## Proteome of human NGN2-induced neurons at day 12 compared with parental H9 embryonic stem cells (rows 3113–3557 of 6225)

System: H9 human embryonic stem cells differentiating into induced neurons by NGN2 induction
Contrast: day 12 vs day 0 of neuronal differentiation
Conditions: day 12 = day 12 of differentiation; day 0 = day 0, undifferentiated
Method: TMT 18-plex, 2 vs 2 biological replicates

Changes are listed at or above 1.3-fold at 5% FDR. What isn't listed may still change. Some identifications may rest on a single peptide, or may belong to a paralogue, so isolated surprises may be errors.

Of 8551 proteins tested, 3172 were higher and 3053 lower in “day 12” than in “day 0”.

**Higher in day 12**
EOLA2 — 2.2×
CCDC85C — 2.2×
CAPN5 — 2.2×
NDUFS2 — 2.2×
MLXIP — 2.2×
VHL — 2.2×
BBS1 — 2.2×
NIT2 — 2.2×
IFFO1 — 2.2×
CADM4 — 2.2×
DCTN4 — 2.2×
PPP1R3D — 2.2×
MAPK12 — 2.2×
MEAK7 — 2.2×
DNALI1 — 2.2×
KBTBD2 — 2.2×
EDEM3 — 2.2×
PITPNA — 2.2×
PPTC7 — 2.2×
DLGAP4 — 2.2×
XPC — 2.2×
LRRC8B — 2.2×
PDXK — 2.2×
FXR2 — 2.2×
PCDHA4 — 2.2×
RPLP1 — 2.2×
CDYL2 — 2.2×
VGF — 2.2×
PHF21A — 2.2×
CLASP1 — 2.2×
NPTX2 — 2.2×
SLC38A10 — 2.2×
PPP1R2 — 2.2×
CCDC91 — 2.2×
AASDHPPT — 2.2×
HACD3 — 2.2×
ANGPTL2 — 2.2×
SCAMP4 — 2.2×
GSTM1 — 2.2×
GSTZ1 — 2.2×
CNNM2 — 2.2×
TLE5 — 2.2×
GNAI2 — 2.2×
RTL8A — 2.2×
RUSC2 — 2.2×
PHACTR1 — 2.2×
MOCS2 — 2.2×
GLUL — 2.2×
RHOB — 2.2×
UBQLN4 — 2.2×
PBX2 — 2.2×
NDUFS8 — 2.2×
INPP4B — 2.2×
FRMD6 — 2.2×
MACROD1 — 2.2×
CSGALNACT2 — 2.2×
RTCA — 2.2×
NEIL2 — 2.2×
PROX1 — 2.2×
PPM1E — 2.2×
QPRT — 2.2×
EIF3J — 2.2×
FOXK1 — 2.2×
CAPN7 — 2.2×
TRMT10A — 2.1×
TMEM132A — 2.1×
TMEM245 — 2.1×
DCTN5 — 2.1×
ARHGAP35 — 2.1×
BPHL — 2.1×
MAP4K5 — 2.1×
POGLUT1 — 2.1×
ACADS — 2.1×
PIK3C2B — 2.1×
SYVN1 — 2.1×
CTSL — 2.1×
KDM4B — 2.1×
NDUFC2 — 2.1×
ZDHHC6 — 2.1×
CAMSAP1 — 2.1×
BSCL2 — 2.1×
COMMD7 — 2.1×
DENND5A — 2.1×
OXSR1 — 2.1×
SDHAF2 — 2.1×
IGF2BP1 — 2.1×
TMEM123 — 2.1×
IDH3G — 2.1×
NENF — 2.1×
NT5DC3 — 2.1×
VPS37D — 2.1×
SUCLG1 — 2.1×
GFRA1 — 2.1×
BCL7C — 2.1×
ATP2B2 — 2.1×
CA3 — 2.1×
DPY19L4 — 2.1×
UBE2Q2 — 2.1×
PPT2 — 2.1×
TCEA2 — 2.1×
SH3BP5L — 2.1×
FAM13A — 2.1×
AKR1A1 — 2.1×
LIPE — 2.1×
KCNT1 — 2.1×
DVL3 — 2.1×
VPS8 — 2.1×
TMEM9B — 2.1×
VBP1 — 2.1×
PGM1 — 2.1×
ARRB1 — 2.1×
CYB5R3 — 2.1×
SLC25A12 — 2.1×
PHYKPL — 2.1×
NCOA6 — 2.1×
CMTR2 — 2.1×
SMARCC2 — 2.1×
HPCAL1 — 2.1×
GOLGA3 — 2.1×
HIC2 — 2.1×
PGAM2 — 2.1×
EGLN1 — 2.1×
PCCA — 2.1×
GATD1 — 2.1×
DGUOK — 2.1×
EXOG — 2.1×
TRIM23 — 2.1×
EFCAB7 — 2.1×
CLEC16A — 2.1×
PTPRD — 2.1×
NDUFA9 — 2.1×
STX7 — 2.1×
TSC1 — 2.1×
PKNOX2 — 2.1×
HLCS — 2.1×
PPARD — 2.1×
DNAJB4 — 2.1×
CYFIP2 — 2.1×
TXN2 — 2.1×
HNRNPLL — 2.1×
MROH1 — 2.1×
YIF1A — 2.1×
PFKM — 2.1×
CMPK1 — 2.1×
MEST — 2.1×
DOLPP1 — 2.1×
RYR1 — 2.1×
TMEM222 — 2.1×
AFDN — 2.1×
RABGGTA — 2.1×
FAT4 — 2.1×
HYKK — 2.1×
IRAK4 — 2.1×
TTC13 — 2.1×
TUBB2B — 2.1×
DVL1 — 2.1×
ENO2 — 2.1×
RNF123 — 2.1×
HDAC5 — 2.1×
ETHE1 — 2.1×
TTL — 2.1×
ACADM — 2.1×
AMOTL1 — 2.1×
LAMP2 — 2.1×
TUSC3 — 2.1×
SGSH — 2.1×
CEP126 — 2.1×
TMEM94 — 2.1×
NDUFS4 — 2.1×
PREP — 2.1×
CMBL — 2.1×
COMMD2 — 2.1×
DCK — 2.1×
NDUFB9 — 2×
PI4KA — 2×
INPP4A — 2×
PSTPIP2 — 2×
PLCG1 — 2×
GNAI3 — 2×
NANS — 2×
SLC9A1 — 2×
MAP4K4 — 2×
IMPA1 — 2×
LSM4 — 2×
AHDC1 — 2×
ATP5MK — 2×
ACADVL — 2×
KLHL23 — 2×
ORMDL3 — 2×
GUSB — 2×
TNPO2 — 2×
SLITRK5 — 2×
TMED7 — 2×
MEGF8 — 2×
RGL2 — 2×
ATP6V1B2 — 2×
ZC3HAV1L — 2×
VAPB — 2×
ADD2 — 2×
MYO9A — 2×
CERCAM — 2×
TTC33 — 2×
HTD2 — 2×
LYPLAL1 — 2×
PTPN21 — 2×
TRAPPC9 — 2×
TDG — 2×
HSPA1B — 2×
SPC24 — 2×
VPS53 — 2×
GPALPP1 — 2×
SH3RF1 — 2×
VPS52 — 2×
RNF146 — 2×
PRKAA2 — 2×
PTGFRN — 2×
DHRS7 — 2×
TMEM53 — 2×
RAC1 — 2×
RALY — 2×
SYTL4 — 2×
PRKRA — 2×

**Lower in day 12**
RPS26P11 — 2×
CCDC102A — 2×
SLC7A6OS — 2×
GINS1 — 2×
GNPNAT1 — 2×
RRP9 — 2×
PFAS — 2×
POLR3E — 2×
ZNF273 — 2×
MOV10 — 2×
RCC1 — 2×
GOSR1 — 2×
TAF6 — 2×
MCM4 — 2×
KLHL18 — 2×
EIF3G — 2×
PSIP1 — 2×
CERT1 — 2×
RNF169 — 2×
TMTC3 — 2×
TYW3 — 2×
MRPS28 — 2×
TUBA8 — 2×
HYCC1 — 2×
PXYLP1 — 2×
MYL12B — 2×
EP300 — 2×
TSHZ3 — 2×
SRRD — 2×
ALKBH7 — 2×
NHP2 — 2×
NUP155 — 2×
DDX31 — 2×
MTHFD1 — 2×
COIL — 2×
GPX8 — 2×
ASNSD1 — 2×
ALKBH8 — 2×
IGLON5 — 2×
RFC2 — 2×
NDC80 — 2×
MRI1 — 2×
NACA4P — 2×
COL22A1 — 2×
BRIP1 — 2×
IRF3 — 2×
ELP4 — 2×
LGALSL — 2×
GAPDH — 2×
MTARC1 — 2×
MCM8 — 2×
ATIC — 2×
KRAS — 2×
USP1 — 2×
PPFIBP1 — 2×
TTF2 — 2×
KATNAL2 — 2×
NASP — 2×
GCC2 — 2×
HSPA2 — 2×
USP16 — 2×
MIDEAS — 2×
PPP1CC — 2×
NOPCHAP1 — 2×
ESYT1 — 2×
ALG8 — 2×
RPS2 — 2×
SYS1 — 2×
RPL10 — 2×
SPAG7 — 2×
RIPK1 — 2×
DDX5 — 2×
C1QBP — 2×
ITPK1 — 2×
CACYBP — 2×
GNG12 — 2×
DESI2 — 2×
FAM98A — 2×
ARGLU1 — 2×
MRRF — 2×
TDP2 — 2×
TRABD — 2×
ATF7IP — 2×
LSM14B — 2×
CC2D1B — 2×
PALM3 — 2×
RITA1 — 2×
CDC37 — 2×
MRPL16 — 2×
FBXO2 — 2×
TRIM65 — 2×
AASDH — 2×
UBE2J2 — 2×
KNL1 — 2×
ZMYM1 — 2×
APP — 2×
MTPAP — 2×
AAMP — 2×
AKAP8 — 2×
NDOR1 — 2×
TSEN54 — 2×
RBM28 — 2×
ANTKMT — 2×
ZFYVE21 — 2×
EHMT2 — 2×
CSRP2 — 2×
HOOK2 — 2×
TMCO6 — 2×
NUDCD1 — 1.9×
ZNF598 — 1.9×
RARS1 — 1.9×
SEH1L — 1.9×
RFC3 — 1.9×
TOP2B — 1.9×
DCBLD1 — 1.9×
HAUS2 — 1.9×
LLPH — 1.9×
ARMCX4 — 1.9×
MTREX — 1.9×
RMI1 — 1.9×
VPS13D — 1.9×
NMRAL1 — 1.9×
NUDT4B — 1.9×
RPS3 — 1.9×
CHORDC1 — 1.9×
SCLT1 — 1.9×
PHGDH — 1.9×
METAP1 — 1.9×
RCN3 — 1.9×
E2F5 — 1.9×
TEFM — 1.9×
USP32 — 1.9×
TRAF5 — 1.9×
RAN — 1.9×
GTF2H4 — 1.9×
STARD13 — 1.9×
EEF1A1 — 1.9×
FGFR1 — 1.9×
TDP1 — 1.9×
LIMK2 — 1.9×
SARS2 — 1.9×
ENOSF1 — 1.9×
CAPRIN1 — 1.9×
ABRACL — 1.9×
BOLA2 — 1.9×
ERCC2 — 1.9×
RAB9A — 1.9×
CPM — 1.9×
RINL — 1.9×
SPTLC2 — 1.9×
RPL5 — 1.9×
THADA — 1.9×
NGDN — 1.9×
KDM3A — 1.9×
TGS1 — 1.9×
LDLRAP1 — 1.9×
MRPS7 — 1.9×
RPL26L1 — 1.9×
CCDC18 — 1.9×
TUBE1 — 1.9×
OGFOD1 — 1.9×
CLK2 — 1.9×
ZBTB9 — 1.9×
IBTK — 1.9×
CDC25C — 1.9×
TUFT1 — 1.9×
MRPS27 — 1.9×
DDX46 — 1.9×
HAUS4 — 1.9×
NUP50 — 1.9×
MPHOSPH8 — 1.9×
PPIG — 1.9×
PMM2 — 1.9×
RPL14 — 1.9×
PNO1 — 1.9×
RASAL2 — 1.9×
H3BN98 readthrough, 40S ribosomal protein S15a — 1.9×
ARHGEF2 — 1.9×
AGPS — 1.9×
EPB41L2 — 1.9×
KNTC1 — 1.9×
PPIB — 1.9×
KIZ — 1.9×
UPF3B — 1.9×
SDHB — 1.9×
RPL24 — 1.9×
ADSL — 1.9×
CHERP — 1.9×
HGH1 — 1.9×
MRPS35 — 1.9×
CIT — 1.9×
EXTL2 — 1.9×
FMNL3 — 1.9×
AHCY — 1.9×
MRPS6 — 1.9×
ATP6AP2 — 1.9×
KRI1 — 1.9×
MAML1 — 1.9×
RPS18 — 1.9×
GTPBP4 — 1.9×
RPL12 — 1.9×
GLRX3 — 1.9×
NINL — 1.9×
ANKRD26 — 1.9×
TOMM5 — 1.9×
CHD1 — 1.9×
PTRH2 — 1.9×
C11orf98 — 1.9×
MYH9 — 1.9×
HERC2 — 1.9×
EEF1AKMT4-ECE2 — 1.9×
PWWP2A — 1.9×
RPS28 — 1.9×
FAM111B — 1.9×
EPG5 — 1.9×
FTSJ1 — 1.9×
METTL15 — 1.9×
RYK — 1.9×
HIF1A — 1.9×
RPL18A — 1.9×
ACSL3 — 1.9×
NOL8 — 1.9×
NUF2 — 1.9×